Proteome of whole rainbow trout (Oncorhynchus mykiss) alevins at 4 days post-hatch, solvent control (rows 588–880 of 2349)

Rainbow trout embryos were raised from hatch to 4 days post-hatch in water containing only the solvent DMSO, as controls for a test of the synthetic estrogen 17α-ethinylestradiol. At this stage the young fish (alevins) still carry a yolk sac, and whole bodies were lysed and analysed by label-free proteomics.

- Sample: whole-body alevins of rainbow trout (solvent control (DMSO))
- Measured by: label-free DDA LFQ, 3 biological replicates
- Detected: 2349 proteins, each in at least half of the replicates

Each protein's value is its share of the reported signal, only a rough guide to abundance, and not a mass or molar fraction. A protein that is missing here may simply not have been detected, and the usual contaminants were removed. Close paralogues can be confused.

Gene or accession	Protein	Amount (ppm)
XP_021477561.1	ran-specific GTPase-activating protein-like isoform X2	55
XP_021452903.1	cytochrome c	55
XP_021442319.1	NAD(P) transhydrogenase, mitochondrial-like	55
XP_021459326.1	scaffold attachment factor B2-like isoform X2	55
XP_021446465.1	small nuclear ribonucleoprotein Sm D3-like	55
XP_021432283.1	annexin A4-like	55
XP_021433062.1	phosphate carrier protein, mitochondrial-like isoform X2	55
XP_021419179.1	aldose reductase-like	54
XP_021423264.1	eukaryotic translation initiation factor 3 subunit B	54
XP_021425532.1	prothymosin alpha-B-like isoform X3	54
XP_021457334.1	serine/threonine-protein phosphatase 2A catalytic subunit beta isoform	54
XP_021477517.1	proliferating cell nuclear antigen-like	54
XP_021481401.1	ras-related C3 botulinum toxin substrate 1-like isoform X1	53
XP_021432042.1	leucine-rich PPR motif-containing protein, mitochondrial	53
XP_021425663.1	F-actin-capping protein subunit alpha-1	53
XP_021442342.1	myelin expression factor 2-like	53
XP_021465598.1	V-type proton ATPase subunit B, brain isoform-like	52
XP_021445616.1	profilin-2-like isoform X1	52
XP_021425557.1	alanine--tRNA ligase, cytoplasmic	52
XP_021481233.1	serine/threonine-protein phosphatase alpha-2 isoform-like	52
XP_021432281.1	voltage-dependent anion-selective channel protein 2	52
XP_021470293.1	40S ribosomal protein S4-like	52
XP_021417729.1	triosephosphate isomerase B-like	52
XP_021436618.1	kelch-like protein 31	52
XP_021452602.1	actin-related protein 3-like	52
XP_021444668.1	leukocyte cell-derived chemotaxin 1-like	52
XP_021477687.1	tenascin-like isoform X2	52
XP_021452665.1	aspartate--tRNA ligase, cytoplasmic-like	52
XP_021420264.1	ATP synthase subunit g, mitochondrial-like	51
XP_021422053.1	dolichyl-diphosphooligosaccharide--protein glycosyltransferase 48 kDa subunit-like	51
XP_021443509.1	beta-crystallin B1-like isoform X2	51
XP_021441860.1	probable serine carboxypeptidase CPVL	51
XP_021480958.1	hemoglobin subunit alpha-like	51
XP_021480496.1	2,3-cyclic-nucleotide 3-phosphodiesterase	50
XP_021473195.1	voltage-dependent anion-selective channel protein 1	50
XP_021463165.1	cytochrome c oxidase subunit 4 isoform 1, mitochondrial-like	50
XP_021421680.1	protein disulfide-isomerase A3-like	50
XP_021420322.1	beta-crystallin A1-like	50
XP_021464740.1	cytochrome c1, heme protein, mitochondrial-like	50
NP_001118054.1	embryonic alpha-type globin2	49
XP_021456551.1	methylmalonate-semialdehyde dehydrogenase [acylating], mitochondrial-like	49
XP_021419821.1	cullin-associated NEDD8-dissociated protein 1	49
XP_021412775.1	junction plakoglobin-like	49
XP_021451484.1	ubiquitin carboxyl-terminal hydrolase 5-like isoform X3	49
XP_021427662.1	tubulin beta chain	49
XP_021479908.1	heterogeneous nuclear ribonucleoprotein A/B-like isoform X4	49
XP_021419721.1	L-lactate dehydrogenase A chain	48
XP_021423799.1	26S proteasome non-ATPase regulatory subunit 12	48
XP_021453746.1	hemopexin	48
XP_021463011.1	lysine--tRNA ligase-like isoform X3	48
XP_021453650.1	gamma-crystallin M3-like	48
XP_021446720.1	guanine nucleotide exchange factor VAV2-like isoform X8	48
XP_021450981.1	fatty acid-binding protein 10-A, liver basic	47
XP_021456906.1	ubiquitin-conjugating enzyme E2 N-like	47
XP_021431710.1	26S proteasome non-ATPase regulatory subunit 11B	47
XP_021439806.1	peptidyl-prolyl cis-trans isomerase D-like	47
XP_021478508.1	splicing factor U2AF 65 kDa subunit isoform X8	47
XP_021447328.1	periostin	47
XP_021418673.1	thimet oligopeptidase-like	47
XP_021440365.1	KH domain-containing, RNA-binding, signal transduction-associated protein 1-like isoform X2	47
NP_001117856.1	prothrombin precursor	47
XP_021413338.1	116 kDa U5 small nuclear ribonucleoprotein component	47
XP_021454477.1	gamma-crystallin M2-like	47
XP_021427293.1	protein S100-A1-like	47
XP_021420954.1	peptidyl-prolyl cis-trans isomerase FKBP10-like	47
XP_021449832.1	fatty acid-binding protein, liver-type-like isoform X1	46
XP_021453822.1	tenascin-like	46
XP_021431107.1	fructose-bisphosphate aldolase A-like	46
XP_021453669.1	collagen alpha-2(V) chain-like	46
NP_001117768.1	eukaryotic initiation factor 2 alpha subunit	46
XP_021432183.1	myomesin-2-like	46
XP_021470667.1	fragile X mental retardation syndrome-related protein 1-like	45
XP_021419888.1	inter-alpha-trypsin inhibitor heavy chain H2	45
XP_021417655.1	elongation factor 1-alpha-like	45
XP_021415582.1	insulin-like growth factor 2 mRNA-binding protein 3 isoform X2	45
XP_021466481.1	pyruvate dehydrogenase E1 component subunit beta, mitochondrial	45
XP_021444737.1	coatomer subunit alpha-like	45
XP_021411850.1	myosin-9-like	45
XP_021455743.1	sine oculis-binding protein homolog isoform X2	45
XP_021458325.1	annexin A4-like	45
XP_021431615.1	ADP-ribosylation factor 1-like	45
XP_021452803.1	D-3-phosphoglycerate dehydrogenase-like	45
XP_021423963.1	eukaryotic initiation factor 4A-III	44
XP_021447000.1	heterogeneous nuclear ribonucleoprotein U-like protein 1	44
XP_021466263.1	protein-glutamine gamma-glutamyltransferase 2-like	44
XP_021477197.1	glutamine--fructose-6-phosphate aminotransferase [isomerizing] 1	44
XP_021440361.1	histone-binding protein RBBP4 isoform X1	44
XP_021443498.1	pre-mRNA-processing-splicing factor 8-like	44
XP_021445444.1	coatomer subunit beta isoform X2	44
XP_021461563.1	U5 small nuclear ribonucleoprotein 200 kDa helicase	44
XP_021481105.1	serine/arginine-rich splicing factor 2-like isoform X2	44
NP_001154166.1	Acyl-CoA-binding protein	43
XP_021445912.1	collagen alpha-1(V) chain-like	43
XP_021472773.1	RNA-binding protein 4B-like	43
XP_021439544.1	ras-related protein Rab-6A-like isoform X2	43
NP_001158659.1	26S proteasome non-ATPase regulatory subunit 8	43
XP_021446877.1	peptidyl-prolyl cis-trans isomerase FKBP2-like	43
XP_021434732.1	lupus La protein	43
XP_021470432.1	protein NDRG2-like	43
NP_001158587.1	Proteasome subunit beta type 2	42
XP_021443665.1	serine/arginine-rich splicing factor 1B	42
XP_021465595.1	ATP-dependent 6-phosphofructokinase, muscle type-like	42
XP_021454519.1	dihydrolipoyl dehydrogenase, mitochondrial-like	42
NP_001117837.1	ribosomal protein L39 protein-like	42
XP_021432488.1	fish-egg lectin-like	42
XP_021454058.1	peroxiredoxin-6 isoform X1	42
XP_021480044.1	AP-2 complex subunit alpha-2-like isoform X3	42
XP_021436992.1	proteasome subunit beta type-1-B-like	42
XP_021468788.1	eukaryotic translation initiation factor 4 gamma 1-like isoform X8	41
XP_021461823.1	adenosine kinase-like isoform X2	41
XP_021425514.1	dolichyl-diphosphooligosaccharide--protein glycosyltransferase subunit 2-like	41
XP_021459363.1	heterogeneous nuclear ribonucleoprotein M-like isoform X3	41
XP_021439668.1	beta-crystallin A1-2-like	41
XP_021446871.1	pyruvate carboxylase, mitochondrial-like	41
XP_021469696.1	eukaryotic translation initiation factor 3 subunit F-like	41
XP_021471790.1	6-phosphogluconate dehydrogenase, decarboxylating isoform X2	41
XP_021439610.1	N-alpha-acetyltransferase 15, NatA auxiliary subunit-like	41
XP_021459359.1	fibrillin-2-like	40
XP_021454542.1	troponin I, fast skeletal muscle-like	40
XP_021428380.1	succinate dehydrogenase [ubiquinone] flavoprotein subunit, mitochondrial	40
XP_021413171.1	adenylosuccinate lyase-like	40
XP_021434924.1	anterior gradient protein 3-like	40
XP_021462359.1	complement C5	40
XP_021416763.1	RNA-binding motif protein, X chromosome-like isoform X2	40
XP_021467217.1	matrilin-3-like isoform X4	40
XP_021440683.1	ras-related protein Rab-11B-like	39
P11941	Lysozyme C II	39
XP_021416122.1	T-complex protein 1 subunit gamma-like	39
NP_001117863.1	plasminogen precursor	39
XP_021449274.1	collagen alpha-1(I) chain-like	39
XP_021447138.1	glycogen phosphorylase, muscle form-like	39
XP_021472556.1	serine--tRNA ligase, cytoplasmic-like	39
XP_021435336.1	gamma-crystallin M3-like	38
XP_021452024.1	glial fibrillary acidic protein-like isoform X1	38
XP_021464993.1	TAR DNA-binding protein 43-like	38
XP_021436387.1	spectrin beta chain, non-erythrocytic 1-like isoform X1	38
P26351	Thymosin beta-11	38
XP_021446587.1	far upstream element-binding protein 3-like	38
XP_021472425.1	heterogeneous nuclear ribonucleoprotein A1-like	38
XP_021449156.1	myosin heavy chain, fast skeletal muscle-like	38
XP_021421525.1	aggrecan core protein-like isoform X1	37
XP_021478132.1	hydroxysteroid dehydrogenase-like protein 2	37
XP_021451735.1	plectin-like isoform X7	37
gapdh	Glyceraldehyde-3-phosphate dehydrogenase	37
XP_021414797.1	myosin heavy chain, fast skeletal muscle-like, partial	37
XP_021460399.1	prothymosin alpha-A-like	37
XP_021472371.1	rab GDP dissociation inhibitor alpha-like	37
XP_021419800.1	DNA-(apurinic or apyrimidinic site) lyase-like	37
XP_021438590.1	ES1 protein homolog, mitochondrial-like	37
XP_021459422.1	cold-inducible RNA-binding protein B-like isoform X2	37
XP_021446470.1	sarcoplasmic/endoplasmic reticulum calcium ATPase 2	36
XP_021445768.1	myosin heavy chain, fast skeletal muscle-like	36
XP_021416281.1	triosephosphate isomerase A	36
XP_021433346.1	high mobility group protein B3-like	36
XP_021463197.1	intestinal mucin-like protein isoform X11	36
XP_021446698.1	gelsolin-like isoform X2	36
XP_021450255.1	fumarate hydratase, mitochondrial	36
XP_021412322.1	sarcalumenin-like	36
XP_021481476.1	NADH-ubiquinone oxidoreductase 75 kDa subunit, mitochondrial-like isoform X2	36
XP_021413949.1	rho GDP-dissociation inhibitor 1-like isoform X4	36
XP_021415040.1	elongation factor Tu, mitochondrial-like	36
XP_021478854.1	non-POU domain-containing octamer-binding protein-like	36
XP_021463919.1	26S proteasome non-ATPase regulatory subunit 6 isoform X1	36
NP_001117779.1	proteasome subunit N3	36
XP_021469516.1	DNA replication licensing factor MCM6	36
NP_001117949.1	14-3-3A2 protein	36
XP_021476196.1	polypyrimidine tract-binding protein 2-like isoform X2	36
XP_021446296.1	beta-crystallin B1-like	36
XP_021437586.1	eukaryotic translation initiation factor 3 subunit 6 isoform X1	36
XP_021468771.1	ras-related protein Rab-2A-like	36
XP_021417242.1	DNA replication licensing factor MCM7 isoform X2	35
XP_021416510.1	heterogeneous nuclear ribonucleoprotein A0-like	35
NP_001117706.1	heat shock protein 47 precursor	35
XP_021476056.1	eukaryotic translation initiation factor 5A-1-like	35
XP_021473003.1	dihydrolipoyllysine-residue acetyltransferase component of pyruvate dehydrogenase complex, mitochondrial	35
XP_021426813.1	electron transfer flavoprotein subunit alpha, mitochondrial-like	35
XP_021430163.1	C-1-tetrahydrofolate synthase, cytoplasmic	35
XP_021457060.1	cathepsin L1-like, partial	35
XP_021420726.1	S-adenosylmethionine synthase-like	35
XP_021464366.1	26S proteasome non-ATPase regulatory subunit 14	35
XP_021450569.1	collagen alpha-2(VI) chain-like, partial	35
XP_021431368.1	LIM domain-binding protein 3-like isoform X2	35
XP_021477825.1	uncharacterized protein LOC110536388	34
XP_021445919.1	beta-crystallin A4-like	34
XP_021475129.1	ras GTPase-activating protein-binding protein 2-like isoform X2	34
XP_021461596.1	beta-centractin-like isoform X1	34
XP_021416027.1	tropomyosin alpha-3 chain isoform X9	34
XP_021476589.1	hyaluronan and proteoglycan link protein 1-like isoform X2	34
XP_021422669.1	B-cell receptor-associated protein 31 isoform X2	34
XP_021418059.1	uncharacterized protein LOC110489645 isoform X2	34
XP_021432536.1	isocitrate dehydrogenase	34
XP_021417863.1	leukocyte elastase inhibitor isoform X1	34
XP_021432142.1	collagen alpha-1(IX) chain-like	34
XP_021442206.1	xaa-Pro dipeptidase	34
XP_021441036.1	cathepsin B-like	34
XP_021446977.1	proteasome subunit beta type-6-like	33
NP_001158680.1	Inorganic pyrophosphatase	33
XP_021422329.1	collagen alpha-3(IX) chain-like	33
XP_021412005.1	heat shock protein 75 kDa, mitochondrial-like	33
sec61aa/sec61ab	Protein transport protein Sec61 subunit alpha isoform A	33
XP_021441224.1	aggrecan core protein-like	33
XP_021466363.1	nuclear receptor coactivator 5 isoform X2	33
XP_021443188.1	calpain small subunit 1-like	33
XP_021473812.1	non-histone chromosomal protein HMG-14-like	33
XP_021443347.1	eukaryotic translation initiation factor 3 subunit K	33
XP_021439206.1	MICOS complex subunit MIC60 isoform X3	33
XP_021438891.1	high mobility group nucleosome-binding domain-containing protein 3-like	33
XP_021449997.1	A-kinase anchor protein 8-like	33
XP_021464647.1	trifunctional purine biosynthetic protein adenosine-3	33
XP_021449516.1	ubiquitin-like modifier-activating enzyme 1, partial	32
XP_021464866.1	LIM domain-binding protein 3-like	32
XP_021446831.1	H/ACA ribonucleoprotein complex subunit 4	32
XP_021431370.1	uncharacterized protein LOC110498953	32
XP_021429487.1	dihydropyrimidinase-related protein 5-like	32
XP_021464925.1	60S acidic ribosomal protein P2-like	32
XP_021418468.1	annexin A13-like	32
XP_021418997.1	very long-chain specific acyl-CoA dehydrogenase, mitochondrial	32
XP_021424382.1	inter-alpha-trypsin inhibitor heavy chain H3-like isoform X3	32
XP_021427793.1	interleukin enhancer-binding factor 2 homolog	32
XP_021470211.1	acidic leucine-rich nuclear phosphoprotein 32 family member B-like	32
psmb3	Proteasome subunit beta type-3	32
XP_021431955.1	glucose-6-phosphate isomerase-like	32
XP_021426470.1	alpha-crystallin A chain-like	32
XP_021442530.1	very-long-chain 3-oxoacyl-CoA reductase-B-like	32
XP_021455136.1	plasminogen activator inhibitor 1 RNA-binding protein-like isoform X4	32
XP_021449591.1	coatomer subunit gamma-2-like, partial	32
XP_021419099.1	L-lactate dehydrogenase B chain	32
XP_021468444.1	uncharacterized protein LOC110530012 isoform X2	32
XP_021479552.1	40S ribosomal protein S3-like	32
XP_021454345.1	cytochrome c oxidase subunit 5A, mitochondrial-like	32
XP_021481256.1	glial fibrillary acidic protein-like	31
XP_021422301.1	glycerol-3-phosphate dehydrogenase	31
XP_021464978.1	ras-related protein ORAB-1	31
NP_001158559.1	eukaryotic translation initiation factor 3 subunit H	31
XP_021451429.1	ATP synthase subunit f, mitochondrial-like	31
XP_021468639.1	gamma-interferon-inducible lysosomal thiol reductase-like	31
XP_021455559.1	selenide, water dikinase 1	31
XP_021413375.1	2,3-cyclic-nucleotide 3-phosphodiesterase-like	31
XP_021432392.1	gamma-crystallin M2-like	31
XP_021438899.1	catenin alpha-1	31
XP_021416011.1	type-4 ice-structuring protein-like	31
XP_021467440.1	myristoylated alanine-rich C-kinase substrate-like	30
XP_021442410.1	fumarylacetoacetase	30
XP_021464944.1	myozenin-1-like	30
XP_021450869.1	beta-crystallin B1-like	30
XP_021477113.1	26S proteasome non-ATPase regulatory subunit 4-like isoform X2	30
XP_021435373.1	isocitrate dehydrogenase	30
XP_021411831.1	band 3 anion exchange protein isoform X1	30
XP_021474093.1	60S ribosomal protein L36a	30
XP_021422462.1	glutamine--tRNA ligase	30
XP_021427634.1	chromodomain-helicase-DNA-binding protein 4-like	30
XP_021464792.1	cytochrome c oxidase subunit 6C-1	30
XP_021432575.1	troponin I, slow skeletal muscle-like isoform X1	30
NP_001117882.1	complement factor H precursor	30
XP_021438612.1	phenylalanine--tRNA ligase beta subunit	30
XP_021478380.1	activated RNA polymerase II transcriptional coactivator p15-like	29
XP_021441982.1	aspartate aminotransferase, mitochondrial-like	29
XP_021419698.1	inosine-5-monophosphate dehydrogenase 1b isoform X6	29
XP_021473907.1	ribonucleoside-diphosphate reductase large subunit	29
XP_021473617.1	malate dehydrogenase, mitochondrial-like	29
XP_021479925.1	complement component 1 Q subcomponent-binding protein, mitochondrial-like isoform X2	29
XP_021453275.1	succinate--CoA ligase	29
XP_021478105.1	dolichyl-diphosphooligosaccharide--protein glycosyltransferase subunit STT3A isoform X2	29
XP_021435344.1	gamma-crystallin M3-like	29
XP_021416101.1	protein S100-A13-like	29
NP_001117667.1	rhamnose binding lectin STL1 precursor	29
XP_021468071.1	profilin-2-like	29
XP_021436374.1	ubiquitin-40S ribosomal protein S27a-like	29
XP_021466273.1	eukaryotic translation initiation factor 4B-like isoform X2	29
XP_021439585.1	cofilin-2-like	29
XP_021454383.1	apoptosis inhibitor 5-like	28
XP_021479733.1	GTP-binding protein SAR1b	28
XP_021425778.1	serine hydroxymethyltransferase, mitochondrial	28
XP_021442144.1	coatomer subunit beta-like	28
XP_021425341.1	cytochrome b-c1 complex subunit 1, mitochondrial-like	28
XP_021465264.1	ras-related protein rab7-like	28
XP_021429328.1	succinate--CoA ligase	28
XP_021474012.1	plastin-3	28
XP_021470957.1	serine/threonine-protein phosphatase PP1-beta catalytic subunit-like isoform X3	28
XP_021467169.1	enhancer of rudimentary homolog	28
XP_021460628.1	CUGBP Elav-like family member 2 isoform X11	28
XP_021459049.1	transcription factor BTF3 homolog 4-like isoform X3	28
XP_021434386.1	poly(rC)-binding protein 3 isoform X2	28
XP_021427643.1	cell division control protein 42 homolog isoform X1	28
XP_021475090.1	ATP-binding cassette sub-family E member 1	28
XP_021435343.1	gamma-crystallin M3-like	28
XP_021415943.1	stathmin-like	28
XP_021477749.1	histone-lysine N-methyltransferase SMYD1-like isoform X2	28
XP_021456929.1	valosin containing protein isoform X1	28
XP_021475194.1	valine--tRNA ligase-like	28
XP_021439464.1	pre-mRNA-processing factor 19-like	28
XP_021446773.1	eosinophil peroxidase-like	27
XP_021479348.1	AP-2 complex subunit beta isoform X2	27